Small molecules in Bacteroides eggerthii culture supernatant

Bacteroides eggerthii is a Gram-negative anaerobe from the human gut. This strain was grown anaerobically in two rich peptone-based broths, reinforced clostridial medium and tryptic soy broth. The spent supernatant was cleaned up by solid-phase extraction and analysed by LC-MS/MS, and compounds were named by matching fragment spectra to reference libraries.

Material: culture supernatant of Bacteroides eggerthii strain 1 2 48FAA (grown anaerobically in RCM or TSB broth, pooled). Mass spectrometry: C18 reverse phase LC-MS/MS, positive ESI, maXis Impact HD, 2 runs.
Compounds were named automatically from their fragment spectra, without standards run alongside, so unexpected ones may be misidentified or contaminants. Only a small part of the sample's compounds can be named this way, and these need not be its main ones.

| name | runs found in |
| --- | --- |
| Phe-C4:0 | 1/2 |
| Phe-C6:0 | 1/2 |

The remaining names are N-acyl phenylalanines carrying short fatty acyl chains, a class of amino acid conjugates that gut bacteria can make.